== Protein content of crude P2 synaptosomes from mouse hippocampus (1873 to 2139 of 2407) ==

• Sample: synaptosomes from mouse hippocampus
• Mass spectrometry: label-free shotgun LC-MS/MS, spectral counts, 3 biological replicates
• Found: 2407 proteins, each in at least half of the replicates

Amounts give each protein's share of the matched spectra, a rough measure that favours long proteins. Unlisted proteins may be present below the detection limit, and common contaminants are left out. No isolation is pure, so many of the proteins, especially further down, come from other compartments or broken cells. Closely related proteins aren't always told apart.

Immunoglobulin-binding protein 1 (Igbp1): 56 ppm, detected in 2 of 3, annotated in: cytoplasm; Protein phosphatase PTC7 homolog (Pptc7): 56 ppm, detected in 2 of 3, annotated in: mitochondrion; Tyrosine-protein phosphatase non-receptor type 11 (Ptpn11): 56 ppm, detected in 2 of 3, annotated in: cytoplasm; Synaptotagmin-2 (Syt2): 56 ppm, detected in 2 of 3, annotated in: cytoplasmic vesicle and secretory vesicle; Gamma-aminobutyric acid receptor-associated protein-like 2 (Gabarapl2): 56 ppm, detected in 2 of 3, annotated in: cytoplasmic vesicle and autophagosome; Rho GTPase-activating protein 23 (Arhgap23): 56 ppm, detected in 2 of 3; Large ribosomal subunit protein eL34 (Rpl34): 56 ppm, detected in 2 of 3, annotated in: cytoplasm and cytosol; Anamorsin (Ciapin1): 56 ppm, detected in 2 of 3, annotated in: cytoplasm and nucleus; Charged multivesicular body protein 3 (Chmp3): 56 ppm, detected in 2 of 3, annotated in: cytoplasm and cytosol.
Eukaryotic translation initiation factor 4 gamma 2 (Eif4g2): 56 ppm, detected in 2 of 3; Large ribosomal subunit protein eL24 (Rpl24): 56 ppm, detected in 2 of 3, annotated in: cytoplasm; Acyl-CoA-binding domain-containing protein 5 (Acbd5): 56 ppm, detected in 2 of 3, annotated in: peroxisome; Phosphoprotein associated with glycosphingolipid-enriched microdomains 1 (Pag1): 56 ppm, detected in 2 of 3, annotated in: cell membrane; Testican-1 (Spock1): 56 ppm, detected in 2 of 3, annotated in: secreted and extracellular space; Large ribosomal subunit protein mL55 (Mrpl55): 56 ppm, detected in 2 of 3, annotated in: mitochondrion; SERPINE1 mRNA-binding protein 1 (Serbp1): 56 ppm, detected in 2 of 3, annotated in: cytoplasm and nucleus; Transmembrane and coiled-coil domains protein 2 (Tmcc2): 56 ppm, detected in 2 of 3, annotated in: endoplasmic reticulum; Protein VAC14 homolog (Vac14): 56 ppm, detected in 2 of 3, annotated in: endosome membrane and microsome membrane.
Scaffold protein ILK (Ilk): 56 ppm, detected in 2 of 3, annotated in: cell junction and focal adhesion; Protein O-linked-mannose beta-1,4-N-acetylglucosaminyltransferase 2 (Pomgnt2): 56 ppm, detected in 2 of 3, annotated in: endoplasmic reticulum; NLR family member X1 (Nlrx1): 56 ppm, detected in 2 of 3, annotated in: mitochondrion; Guanine nucleotide-binding protein G(I)/G(S)/G(O) subunit gamma-13 (Gng13): 56 ppm, detected in 2 of 3, annotated in: cell membrane; Autophagy protein 5 (Atg5): 56 ppm, detected in 2 of 3, annotated in: cytoplasm and preautophagosomal structure membrane; AP-3 complex subunit sigma-1 (Ap3s1): 56 ppm, detected in 2 of 3, annotated in: Golgi and cytoplasmic vesicle membrane; Ubiquitin-fold modifier-conjugating enzyme 1 (Ufc1): 56 ppm, detected in 2 of 3; Nicastrin (Ncstn): 56 ppm, detected in 2 of 3, annotated in: membrane and cytoplasmic vesicle membrane; Plexin-B1 (Plxnb1): 56 ppm, detected in 2 of 3, annotated in: cell membrane.
Nucleolar protein 3 (Nol3): 56 ppm, detected in 2 of 3, annotated in: cytoplasm and mitochondrion; SPARC (Sparc): 56 ppm, detected in 2 of 3, annotated in: secreted and extracellular space; Arylsulfatase B (Arsb): 56 ppm, detected in 2 of 3, annotated in: lysosome and cell surface; Rab11 family-interacting protein 2 (Rab11fip2): 56 ppm, detected in 2 of 3, annotated in: cell membrane and recycling endosome membrane; Methionine--tRNA ligase, cytoplasmic (Mars1): 55 ppm, detected in 2 of 3, annotated in: cytoplasm and cytosol; Tetratricopeptide repeat protein 9A (Ttc9): 55 ppm, detected in 2 of 3; 2-aminoethanethiol dioxygenase (Ado): 55 ppm, detected in 2 of 3; Peroxisomal targeting signal 1 receptor (Pex5): 55 ppm, detected in 2 of 3, annotated in: cytoplasm and cytosol; NMDA receptor synaptonuclear signaling and neuronal migration factor (Nsmf): 55 ppm, detected in 2 of 3, annotated in: nucleus and cytoplasm.
Tyrosine-protein phosphatase non-receptor type 23 (Ptpn23): 55 ppm, detected in 2 of 3, annotated in: nucleus and cytoplasm; Large ribosomal subunit protein mL52 (Mrpl52): 55 ppm, detected in 2 of 3, annotated in: mitochondrion; DCC-interacting protein 13-beta (Appl2): 53 ppm, detected in 2 of 3, annotated in: early endosome membrane and nucleus; Ras-related protein Rab-15 (Rab15): 53 ppm, detected in 2 of 3, annotated in: cell membrane; Glucose-6-phosphate 1-dehydrogenase X (G6pdx): 52 ppm, detected in 2 of 3, annotated in: cytoplasm and cytosol; Dual specificity calcium/calmodulin-dependent 3',5'-cyclic nucleotide phosphodiesterase 1A (Pde1a): 52 ppm, annotated in: cell projection and cilium; Twinfilin-1 (Twf1): 52 ppm, annotated in: cytoplasm and cytoskeleton; Tetraspanin-2 (Tspan2): 52 ppm, annotated in: membrane; Signal peptidase complex catalytic subunit SEC11A (Sec11a): 51 ppm, detected in 2 of 3, annotated in: endoplasmic reticulum.
Translation initiation factor IF-2, mitochondrial (Mtif2): 51 ppm, detected in 2 of 3, annotated in: mitochondrion; ADP-ribosylation factor-like protein 15 (Arl15): 50 ppm; Retinaldehyde-binding protein 1 (Rlbp1): 50 ppm, annotated in: cytoplasm; Ephexin-1 (Ngef): 50 ppm, annotated in: cytoplasm and membrane; Ras-related protein Rab-39B (Rab39b): 50 ppm, annotated in: cell membrane and cytoplasmic vesicle membrane; PI-PLC X domain-containing protein 3 (Plcxd3): 50 ppm, annotated in: cytoplasm; Iron-sulfur cluster assembly factor IBA57, mitochondrial (Iba57): 50 ppm, annotated in: mitochondrion; Stathmin-2 (Stmn2): 50 ppm, annotated in: cytoplasm and perinuclear region; Platelet-activating factor acetylhydrolase IB subunit beta (Pafah1b1): 50 ppm, annotated in: cytoplasm and cytoskeleton.
Serine/threonine-protein phosphatase 2A 65 kDa regulatory subunit A beta isoform (Ppp2r1b): 50 ppm; Vacuolar protein sorting-associated protein 53 homolog (Vps53): 50 ppm, annotated in: Golgi and endosome membrane; Presenilin-1 (Psen1): 50 ppm, annotated in: endoplasmic reticulum and Golgi; Kinesin-like protein KIF21A (Kif21a): 50 ppm, annotated in: cytoplasm and cytoskeleton; Protein phosphatase methylesterase 1 (Ppme1): 50 ppm; Probable proton-coupled zinc antiporter SLC30A3 (Slc30a3): 50 ppm, annotated in: cytoplasmic vesicle and secretory vesicle; Inositol polyphosphate-4-phosphatase type I A (Inpp4a): 50 ppm, annotated in: early endosome membrane and recycling endosome membrane; Aminoacyl tRNA synthase complex-interacting multifunctional protein 2 (Aimp2): 50 ppm, annotated in: cytoplasm and cytosol; Vitamin K epoxide reductase complex subunit 1-like protein 1 (Vkorc1l1): 50 ppm, annotated in: endoplasmic reticulum.
Complex III assembly factor LYRM7 (Lyrm7): 50 ppm, annotated in: mitochondrion; FUN14 domain-containing protein 2 (Fundc2): 50 ppm, annotated in: mitochondrion and nucleus; Mitochondrial inner membrane protein Mpv17 (Mpv17): 50 ppm, annotated in: mitochondrion; Phosphatidylinositol 5-phosphate 4-kinase type-2 gamma (Pip4k2c): 50 ppm, annotated in: endoplasmic reticulum and cytoplasm; Gamma-aminobutyric acid type B receptor subunit 2 (Gabbr2): 50 ppm, detected in 2 of 3, annotated in: cell membrane and postsynaptic cell membrane; Acyl-CoA:lysophosphatidylglycerol acyltransferase 1 (Lpgat1): 50 ppm, detected in 2 of 3, annotated in: endoplasmic reticulum; Beta-adrenergic receptor kinase 1 (Grk2): 50 ppm, detected in 2 of 3, annotated in: cytoplasm and cell membrane; Tryptophan--tRNA ligase, cytoplasmic (Wars1): 49 ppm, detected in 2 of 3, annotated in: cytoplasm; Potassium voltage-gated channel subfamily A member 1 (Kcna1/Kcna3/Kcna2/…): 49 ppm, detected in 2 of 3, annotated in: cell membrane and cell projection.
Calpain-2 catalytic subunit (Capn2): 49 ppm, detected in 2 of 3, annotated in: cytoplasm and cell membrane; Apical junction component 1 homolog (Ajm1): 49 ppm, detected in 2 of 3, annotated in: apical cell membrane and cell projection; Stromal membrane-associated protein 1 (Smap1): 49 ppm, detected in 2 of 3, annotated in: cell membrane; Rab GTPase-binding effector protein 1 (Rabep1): 49 ppm, detected in 2 of 3, annotated in: cytoplasm and early endosome; Serine/threonine-protein kinase PAK 2 (Pak2): 49 ppm, detected in 2 of 3, annotated in: cytoplasm and nucleus; Protein FAM81A (Fam81a): 49 ppm, detected in 2 of 3, annotated in: postsynaptic density and cytoplasm; Large ribosomal subunit protein bL19m (Mrpl19): 49 ppm, detected in 2 of 3, annotated in: mitochondrion; Protein phosphatase 1H (Ppm1h): 49 ppm, detected in 2 of 3, annotated in: nucleus and cytoplasm; Intersectin-1 (Itsn1): 49 ppm, detected in 2 of 3, annotated in: endomembrane system and synapse.
Serine/threonine-protein kinase 26 (Stk26/Stk24/Stk25): 49 ppm, detected in 2 of 3, annotated in: cytoplasm and Golgi; ATPase GET3 (Get3): 49 ppm, detected in 2 of 3, annotated in: cytoplasm and endoplasmic reticulum; Golgi-resident adenosine 3',5'-bisphosphate 3'-phosphatase (Bpnt2): 49 ppm, detected in 2 of 3, annotated in: Golgi; Arf-GAP with GTPase, ANK repeat and PH domain-containing protein 3 (Agap3): 49 ppm, detected in 2 of 3, annotated in: cytoplasm; Endonuclease G, mitochondrial (Endog): 49 ppm, detected in 2 of 3, annotated in: mitochondrion; Amyloid-beta A4 precursor protein-binding family A member 1 (Apba1): 49 ppm, detected in 2 of 3, annotated in: cytoplasm and perinuclear region; Peroxisomal biogenesis factor 19 (Pex19): 49 ppm, detected in 2 of 3, annotated in: cytoplasm and peroxisome; von Willebrand factor A domain-containing protein 8 (Vwa8): 49 ppm, detected in 2 of 3, annotated in: mitochondrion; Protein shisa-4 (Shisa4): 49 ppm, detected in 2 of 3, annotated in: membrane.
Serine/threonine-protein kinase MARK2 (Mark2): 49 ppm, detected in 2 of 3, annotated in: cell membrane and lateral cell membrane; Formin-binding protein 1 (Fnbp1): 49 ppm, detected in 2 of 3, annotated in: cytoplasm and cytoskeleton; Branched-chain-amino-acid aminotransferase, mitochondrial (Bcat2): 49 ppm, detected in 2 of 3, annotated in: mitochondrion; Ubiquinol-cytochrome c reductase complex assembly factor 4 (Uqcc4): 49 ppm, detected in 2 of 3, annotated in: mitochondrion; Calcyclin-binding protein (Cacybp): 49 ppm, detected in 2 of 3, annotated in: nucleus and cytoplasm; Uncharacterized protein C2orf72 homolog (Q9CYS6): 49 ppm, detected in 2 of 3; Disks large-associated protein 1 (Dlgap1): 49 ppm, detected in 2 of 3, annotated in: cell membrane and postsynaptic density; NAD-dependent protein deacetylase sirtuin-3 (Sirt3): 49 ppm, detected in 2 of 3, annotated in: mitochondrion and cytoplasm; Glutaredoxin-2, mitochondrial (Glrx2): 49 ppm, detected in 2 of 3, annotated in: mitochondrion and nucleus.
Large ribosomal subunit protein uL16m (Mrpl16): 49 ppm, detected in 2 of 3, annotated in: mitochondrion; BSD domain-containing protein 1 (Bsdc1): 49 ppm, detected in 2 of 3; Pyridoxine-5'-phosphate oxidase (Pnpo): 49 ppm, detected in 2 of 3; Protein FAM241B (Fam241b): 49 ppm, detected in 2 of 3, annotated in: membrane; GDNF family receptor alpha-1 (Gfra1): 49 ppm, detected in 2 of 3, annotated in: cell membrane and Golgi; Phospholemman (Fxyd1): 49 ppm, detected in 2 of 3, annotated in: cell membrane and sarcolemma; Large ribosomal subunit protein uL18 (Rpl5): 49 ppm, detected in 2 of 3, annotated in: cytoplasm and nucleus; Hematopoietic progenitor cell antigen CD34 (Cd34): 49 ppm, detected in 2 of 3, annotated in: membrane; Small ribosomal subunit protein uS9 (Rps16): 49 ppm, detected in 2 of 3, annotated in: cytoplasm and nucleus.
45 kDa calcium-binding protein (Sdf4): 49 ppm, detected in 2 of 3, annotated in: Golgi; Ubiquitin-like FUBI-ribosomal protein eS30 fusion protein (Fau): 49 ppm, detected in 2 of 3, annotated in: nucleus and cytoplasm; Mitochondrial inner membrane protein OXA1L (Oxa1l): 49 ppm, detected in 2 of 3, annotated in: mitochondrion; Prostaglandin E synthase 3 (Ptges3): 49 ppm, detected in 2 of 3, annotated in: cytoplasm; Protein PRRC2A (Prrc2a): 49 ppm, detected in 2 of 3, annotated in: cytoplasm and nucleus; Katanin p60 ATPase-containing subunit A-like 1 (Katnal1): 49 ppm, detected in 2 of 3, annotated in: cytoplasm and cytoskeleton; Integral membrane protein 2C (Itm2c): 49 ppm, detected in 2 of 3, annotated in: lysosome and cell membrane; Small ribosomal subunit protein eS26 (Rps26): 49 ppm, detected in 2 of 3, annotated in: cytoplasm and cytosol; Consortin (Cnst): 49 ppm, detected in 2 of 3, annotated in: cell membrane and Golgi.
D-dopachrome decarboxylase (Ddt): 49 ppm, detected in 2 of 3, annotated in: cytoplasm; ABI gene family member 3 (Abi3): 49 ppm, detected in 2 of 3, annotated in: cytoplasm; Neudesin (Nenf): 49 ppm, detected in 2 of 3, annotated in: secreted and extracellular space; Small ribosomal subunit protein eS24 (Rps24): 49 ppm, detected in 2 of 3, annotated in: cytoplasm and nucleus; Zyxin (Zyx): 49 ppm, detected in 2 of 3, annotated in: cytoplasm and cytoskeleton; Cytochrome c oxidase subunit 7A2-like, mitochondrial (Cox7a2l): 49 ppm, detected in 2 of 3, annotated in: mitochondrion; Eukaryotic translation elongation factor 1 epsilon-1 (Eef1e1): 49 ppm, detected in 2 of 3, annotated in: cytoplasm and nucleus; Geranylgeranyl pyrophosphate synthase (Ggps1): 49 ppm, detected in 2 of 3, annotated in: cytoplasm and perinuclear region; Biogenesis of lysosome-related organelles complex 1 subunit 1 (Bloc1s1): 49 ppm, detected in 2 of 3, annotated in: mitochondrion and cytoplasm.
26S proteasome non-ATPase regulatory subunit 4 (Psmd4): 49 ppm, detected in 2 of 3; Serine incorporator 1 (Serinc1): 49 ppm, detected in 2 of 3, annotated in: endoplasmic reticulum; RILP-like protein 1 (Rilpl1): 49 ppm, detected in 2 of 3, annotated in: cytoplasm and cytosol; Large ribosomal subunit protein uL24m (Mrpl24): 49 ppm, detected in 2 of 3, annotated in: mitochondrion; Tomoregulin-2 (Tmeff2): 49 ppm, detected in 2 of 3, annotated in: membrane; Calcium uniporter regulatory subunit MCUb, mitochondrial (Mcub): 48 ppm, detected in 2 of 3, annotated in: mitochondrion; Thioredoxin reductase-like selenoprotein T (Selenot): 48 ppm, detected in 2 of 3, annotated in: endoplasmic reticulum; Atypical kinase COQ8B, mitochondrial (Coq8b): 48 ppm, detected in 2 of 3, annotated in: mitochondrion and cytoplasm; LYR motif-containing protein 9 (Lyrm9): 48 ppm, detected in 2 of 3.
Dynamin-2 (Dnm2): 48 ppm, detected in 2 of 3, annotated in: cytoplasm and cytoskeleton; Protein C10 (Grcc10): 48 ppm, detected in 2 of 3, annotated in: cytoplasm; Glucosamine-6-phosphate deaminase 1 (Gnpda1): 45 ppm, annotated in: cytoplasm; Ethylmalonyl-CoA decarboxylase (Echdc1): 45 ppm, annotated in: cytoplasm and cytosol; Serine/threonine-protein phosphatase 6 catalytic subunit (Ppp6c): 45 ppm, detected in 2 of 3, annotated in: mitochondrion and cytoplasm; Rabankyrin-5 (Ankfy1): 45 ppm, detected in 2 of 3, annotated in: cytoplasm and endosome membrane; Monocarboxylate transporter 1 (Slc16a1): 45 ppm, detected in 2 of 3, annotated in: cell membrane and basolateral cell membrane; WD repeat-containing protein 7 (Wdr7): 45 ppm, detected in 2 of 3; SEC14-like protein 2 (Sec14l2): 43 ppm, detected in 2 of 3, annotated in: cytoplasm and nucleus.
Proteasome subunit alpha type-3 (Psma3): 43 ppm, annotated in: cytoplasm and nucleus; Nesprin-1 (Syne1): 43 ppm, annotated in: nucleus and cytoplasm; Xaa-Pro aminopeptidase 1 (Xpnpep1): 43 ppm, annotated in: cytoplasm and cytosol; GTP-binding protein Di-Ras2 (Diras2): 43 ppm, annotated in: cell membrane; Ras-related protein Rab-9B (Rab9b): 43 ppm, annotated in: cell membrane and cytoplasmic vesicle; GTPase KRas (Kras): 43 ppm, annotated in: cell membrane and endomembrane system; Noelin (Olfm1): 43 ppm, annotated in: secreted and synapse; Disheveled-associated activator of morphogenesis 2 (Daam2/Daam1): 43 ppm; Ran-binding protein 6 (Ranbp6): 43 ppm, annotated in: cytoplasm and nucleus.
Aldose reductase-related protein 2 (Akr1b8): 43 ppm, annotated in: cytoplasm; Ras-related protein Rab-8A (Rab8a): 43 ppm, annotated in: cell membrane and Golgi; Small COPII coat GTPase SAR1B (Sar1b): 43 ppm, annotated in: endoplasmic reticulum and Golgi; Dynein axonemal light chain 1 (Dnal1): 43 ppm, annotated in: cytoplasm and cytoskeleton; Bifunctional epoxide hydrolase 2 (Ephx2): 43 ppm, annotated in: cytoplasm and peroxisome; Phospholipid phosphatase-related protein type 2 (Plppr2): 43 ppm, annotated in: membrane; Gamma-aminobutyric acid receptor subunit beta-3 (Gabrb3): 43 ppm, annotated in: postsynaptic cell membrane and cell membrane; NT-3 growth factor receptor (Ntrk3): 42 ppm, detected in 2 of 3, annotated in: membrane; DnaJ homolog subfamily B member 11 (Dnajb11): 42 ppm, detected in 2 of 3, annotated in: endoplasmic reticulum.
Ubiquilin-1 (Ubqln1): 42 ppm, detected in 2 of 3, annotated in: nucleus and cytoplasm; Protein SCO2 homolog, mitochondrial (Sco2): 42 ppm, detected in 2 of 3, annotated in: mitochondrion; Protein-tyrosine kinase 2-beta (Ptk2b): 42 ppm, detected in 2 of 3, annotated in: cytoplasm and perinuclear region; Synergin gamma (Synrg): 42 ppm, detected in 2 of 3, annotated in: cytoplasm and cytosol; Vacuolar protein sorting-associated protein 51 homolog (Vps51): 42 ppm, detected in 2 of 3, annotated in: Golgi and recycling endosome; Mitochondrial import receptor subunit TOM5 homolog (Tomm5): 42 ppm, detected in 2 of 3, annotated in: mitochondrion; Zinc transporter SLC39A7 (Slc39a7): 42 ppm, detected in 2 of 3, annotated in: endoplasmic reticulum and Golgi; Cytospin-B (Specc1): 42 ppm, detected in 2 of 3, annotated in: nucleus and membrane; Inositol-3-phosphate synthase 1 (Isyna1): 42 ppm, detected in 2 of 3, annotated in: cytoplasm.
ATP-dependent clpX-like chaperone, mitochondrial (Clpx): 42 ppm, detected in 2 of 3, annotated in: mitochondrion; STE20/SPS1-related proline-alanine-rich protein kinase (Stk39): 42 ppm, detected in 2 of 3, annotated in: cytoplasm and nucleus; Synaptotagmin-3 (Syt3): 42 ppm, detected in 2 of 3, annotated in: cell membrane and cytoplasmic vesicle; 26S proteasome non-ATPase regulatory subunit 9 (Psmd9): 42 ppm, detected in 2 of 3; Striatin (Strn): 42 ppm, detected in 2 of 3, annotated in: cytoplasm and membrane; DnaJ homolog subfamily B member 12 (Dnajb12): 42 ppm, detected in 2 of 3, annotated in: endoplasmic reticulum and nucleus; Amyloid beta precursor like protein 1 (Aplp1): 42 ppm, detected in 2 of 3, annotated in: cell membrane and cytoplasm; Bcl-2-like protein 1 (Bcl2l1): 42 ppm, detected in 2 of 3, annotated in: mitochondrion and nucleus; Protein lifeguard 2 (Faim2): 42 ppm, detected in 2 of 3, annotated in: cell membrane and membrane raft.
Rab3 GTPase-activating protein non-catalytic subunit (Rab3gap2): 42 ppm, detected in 2 of 3, annotated in: cytoplasm and endoplasmic reticulum; Protein disulfide-isomerase TMX3 (Tmx3): 42 ppm, detected in 2 of 3, annotated in: endoplasmic reticulum; Cytochrome c oxidase assembly factor 6 homolog (Coa6): 42 ppm, detected in 2 of 3, annotated in: mitochondrion; L-2-hydroxyglutarate dehydrogenase, mitochondrial (L2hgdh): 42 ppm, detected in 2 of 3, annotated in: mitochondrion; Serine/threonine-protein kinase BRSK1 (Brsk1): 42 ppm, detected in 2 of 3, annotated in: cytoplasm and nucleus; Myelin-oligodendrocyte glycoprotein (Mog): 42 ppm, detected in 2 of 3, annotated in: membrane; G protein-regulated inducer of neurite outgrowth 3 (Gprin3): 42 ppm, detected in 2 of 3; Ectonucleoside triphosphate diphosphohydrolase 1 (Entpd1): 42 ppm, detected in 2 of 3, annotated in: membrane and caveola; Protein FAM177A1 (Fam177a1): 42 ppm, detected in 2 of 3.
Cytoglobin (Cygb): 42 ppm, detected in 2 of 3, annotated in: cytoplasm and nucleus; Protein kinase C alpha type (Prkca): 42 ppm, detected in 2 of 3, annotated in: cytoplasm and cell membrane; Tubulin polymerization-promoting protein family member 3 (Tppp3): 42 ppm, detected in 2 of 3, annotated in: cytoplasm and cytoskeleton; Mitochondrial import inner membrane translocase subunit TIM14 (Dnajc19): 42 ppm, detected in 2 of 3, annotated in: mitochondrion; HCLS1-associated protein X-1 (Hax1): 42 ppm, detected in 2 of 3, annotated in: mitochondrion and endoplasmic reticulum; Arylsulfatase A (Arsa): 42 ppm, detected in 2 of 3, annotated in: endoplasmic reticulum and lysosome; Rap guanine nucleotide exchange factor 2 (Rapgef2): 42 ppm, detected in 2 of 3, annotated in: cytoplasm and perinuclear region; Methionine adenosyltransferase 2 subunit beta (Mat2b): 42 ppm, detected in 2 of 3; Podocalyxin-like protein 2 (Podxl2): 42 ppm, detected in 2 of 3, annotated in: membrane.
COX assembly mitochondrial protein homolog (Cmc1): 42 ppm, detected in 2 of 3, annotated in: mitochondrion; Small integral membrane protein 8 (Smim8): 42 ppm, detected in 2 of 3, annotated in: membrane; Ciliary neurotrophic factor receptor subunit alpha (Cntfr): 42 ppm, detected in 2 of 3, annotated in: cell membrane; Large ribosomal subunit protein eL22 (Rpl22): 42 ppm, detected in 2 of 3, annotated in: cytoplasm; WAS/WASL-interacting protein family member 2 (Wipf2): 42 ppm, detected in 2 of 3, annotated in: cytoplasm and cytoskeleton; Disks large-associated protein 3 (Dlgap3): 42 ppm, detected in 2 of 3, annotated in: cell membrane and postsynaptic density; Slit homolog 1 protein (Slit1): 42 ppm, detected in 2 of 3, annotated in: secreted; D-glutamate cyclase, mitochondrial (Dglucy): 42 ppm, detected in 2 of 3, annotated in: mitochondrion; Ephrin-B2 (Efnb2): 42 ppm, detected in 2 of 3, annotated in: cell membrane and cell junction.
NudC domain-containing protein 3 (Nudcd3): 42 ppm, detected in 2 of 3; ADP-ribosylation factor-binding protein GGA1 (Gga1): 42 ppm, detected in 2 of 3, annotated in: Golgi and endosome membrane; Large ribosomal subunit protein uL13m (Mrpl13): 42 ppm, detected in 2 of 3, annotated in: mitochondrion; Galactose-3-O-sulfotransferase 3 (Gal3st3): 42 ppm, detected in 2 of 3, annotated in: Golgi; Enoyl-CoA hydratase domain-containing protein 2, mitochondrial (Echdc2): 42 ppm, detected in 2 of 3, annotated in: mitochondrion; Transmembrane protein 143 (Tmem143): 42 ppm, detected in 2 of 3, annotated in: membrane; Copper transport protein ATOX1 (Atox1): 42 ppm, detected in 2 of 3; Adenosine 5'-monophosphoramidase HINT1 (Hint1): 42 ppm, detected in 2 of 3, annotated in: cytoplasm and nucleus; PDZ domain-containing protein GIPC1 (Gipc1): 42 ppm, detected in 2 of 3, annotated in: cytoplasm and membrane.
ADP-ribosylation factor-like protein 3 (Arl3): 42 ppm, detected in 2 of 3, annotated in: Golgi and cytoplasm; CDGSH iron-sulfur domain-containing protein 2 (Cisd2): 42 ppm, detected in 2 of 3, annotated in: endoplasmic reticulum and mitochondrion; Small ribosomal subunit protein mS33 (Mrps33): 42 ppm, detected in 2 of 3, annotated in: mitochondrion; Ankyrin repeat domain-containing protein 46 (Ankrd46): 42 ppm, detected in 2 of 3, annotated in: membrane; Methionine-R-sulfoxide reductase B2, mitochondrial (Msrb2): 42 ppm, detected in 2 of 3, annotated in: mitochondrion; GDNF family receptor alpha-2 (Gfra2): 42 ppm, detected in 2 of 3, annotated in: cell membrane; NAD-dependent protein deacylase sirtuin-5, mitochondrial (Sirt5): 42 ppm, detected in 2 of 3, annotated in: mitochondrion and cytoplasm; Probable cysteine--tRNA ligase, mitochondrial (Cars2): 42 ppm, detected in 2 of 3, annotated in: mitochondrion; Large ribosomal subunit protein bL34m (Mrpl34): 42 ppm, detected in 2 of 3, annotated in: mitochondrion.
AFG1-like ATPase (Afg1l): 42 ppm, detected in 2 of 3, annotated in: mitochondrion; BRO1 domain-containing protein BROX (Brox): 42 ppm, detected in 2 of 3, annotated in: nucleus; CCR4-NOT transcription complex subunit 9 (Cnot9): 42 ppm, detected in 2 of 3, annotated in: nucleus and cytoplasm; ER membrane protein complex subunit 4 (Emc4): 42 ppm, detected in 2 of 3, annotated in: endoplasmic reticulum; Large ribosomal subunit protein mL51 (Mrpl51): 42 ppm, detected in 2 of 3, annotated in: mitochondrion; Putative peptidyl-tRNA hydrolase PTRHD1 (Ptrhd1): 42 ppm, detected in 2 of 3; Versican core protein (Vcan): 42 ppm, detected in 2 of 3, annotated in: secreted and extracellular space; Large ribosomal subunit protein mL54 (Mrpl54): 42 ppm, detected in 2 of 3, annotated in: mitochondrion; G-protein coupled receptor family C group 5 member B (Gprc5b): 42 ppm, detected in 2 of 3, annotated in: cell membrane and cytoplasmic vesicle membrane.
Gamma-aminobutyric acid receptor-associated protein-like 1 (Gabarapl1): 42 ppm, detected in 2 of 3, annotated in: cytoplasmic vesicle and autophagosome; Ras-related protein Rab-31 (Rab31): 42 ppm, detected in 2 of 3, annotated in: early endosome and Golgi; Protein kinase C and casein kinase II substrate protein 3 (Pacsin3): 42 ppm, detected in 2 of 3, annotated in: cytoplasm and cell membrane; Armadillo-like helical domain-containing protein 3 (Armh3): 38 ppm, detected in 2 of 3, annotated in: Golgi and cytoplasm; Vacuolar protein sorting-associated protein 26A (Vps26a): 38 ppm, detected in 2 of 3, annotated in: cytoplasm and endosome membrane; 5'-AMP-activated protein kinase subunit gamma-1 (Prkag1): 38 ppm, detected in 2 of 3; Transmembrane protein 186 (Tmem186): 38 ppm, detected in 2 of 3, annotated in: mitochondrion; Fermitin family homolog 2 (Fermt2): 38 ppm, detected in 2 of 3, annotated in: cytoplasm and cell cortex; Ras-related protein Rab-21 (Rab21): 38 ppm, detected in 2 of 3, annotated in: endoplasmic reticulum and Golgi.
Roundabout homolog 2 (Robo2): 36 ppm, detected in 2 of 3, annotated in: membrane; Phytanoyl-CoA hydroxylase-interacting protein (Phyhip): 36 ppm; Transmembrane and coiled-coil domains protein 1 (Tmcc1): 36 ppm, annotated in: endoplasmic reticulum; Exportin-7 (Xpo7): 36 ppm, annotated in: cytoplasm and nucleus; Arginine--tRNA ligase, cytoplasmic (Rars1): 36 ppm, annotated in: cytoplasm and cytosol; Fucose mutarotase (Fuom): 36 ppm; Ras-related protein Rab-22A (Rab22a): 36 ppm, annotated in: endosome membrane and cell membrane; Methylmalonic aciduria type A homolog, mitochondrial (Mmaa): 36 ppm, annotated in: mitochondrion and cytoplasm; Phosphoglycerate mutase 2 (Pgam2): 36 ppm.
Long-chain fatty acid transport protein 4 (Slc27a4): 36 ppm, detected in 2 of 3, annotated in: endoplasmic reticulum; tRNA methyltransferase 10 homolog C (Trmt10c): 36 ppm, detected in 2 of 3, annotated in: mitochondrion; Coatomer subunit epsilon (Cope): 36 ppm, detected in 2 of 3, annotated in: cytoplasm and Golgi; 1-acyl-sn-glycerol-3-phosphate acyltransferase epsilon (Agpat5): 36 ppm, detected in 2 of 3, annotated in: endoplasmic reticulum and nucleus; Transmembrane protein 115 (Tmem115): 36 ppm, detected in 2 of 3, annotated in: Golgi; MAP7 domain-containing protein 2 (Map7d2): 35 ppm, detected in 2 of 3, annotated in: cytoplasm and cytoskeleton; Mitochondrial 10-formyltetrahydrofolate dehydrogenase (Aldh1l2): 35 ppm, detected in 2 of 3, annotated in: mitochondrion; Signal transducing adapter molecule 1 (Stam): 35 ppm, detected in 2 of 3, annotated in: cytoplasm and early endosome membrane; Sodium/potassium-transporting ATPase subunit beta-3 (Atp1b3): 35 ppm, detected in 2 of 3, annotated in: apical cell membrane and basolateral cell membrane.
Protein farnesyltransferase/geranylgeranyltransferase type-1 subunit alpha (Fnta): 35 ppm, detected in 2 of 3; Sorbin and SH3 domain-containing protein 1 (Sorbs1): 35 ppm, detected in 2 of 3, annotated in: cell junction and adherens junction; Tripeptidyl-peptidase 2 (Tpp2): 35 ppm, detected in 2 of 3, annotated in: cytoplasm and nucleus; Epidermal growth factor receptor substrate 15 (Eps15): 35 ppm, detected in 2 of 3, annotated in: cytoplasm and cell membrane; Aspartyl aminopeptidase (Dnpep): 35 ppm, detected in 2 of 3, annotated in: cytoplasm; Tumor necrosis factor receptor superfamily member 21 (Tnfrsf21): 35 ppm, detected in 2 of 3, annotated in: cell membrane.